Bos taurus TSN (Translin) [Q08DM8]

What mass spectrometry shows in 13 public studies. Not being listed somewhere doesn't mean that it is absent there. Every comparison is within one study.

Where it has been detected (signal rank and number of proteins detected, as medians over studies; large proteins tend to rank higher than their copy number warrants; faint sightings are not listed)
submandibular gland	rank 580 of 3100 (1 study)
granulosa cells	rank 940 of 4100 (1 study)
vitreous humor	rank 690 of 1200 (1 study)
anterior pituitary	rank 1200 of 3800 (1 study)
kidney	rank 1500 of 5200 (1 study)
MDBK cells (Bos taurus with Caprine alphaherpesvirus 1)	rank 1400 of 3100 (1 study)
MDBK cells	rank 1400 of 3100 (1 study)
blastocyst	rank 1300 of 2300 (1 study)
sperm	rank 1300 of 2100 (2 studies, 1100 to 1500)
testis	rank 2000 of 4400 (1 study)
rumen epithelium	rank 1900 of 3000 (1 study)
arcuate nucleus	rank 2600 of 4300 (1 study)
myoblasts	rank 2900 of 4800 (1 study)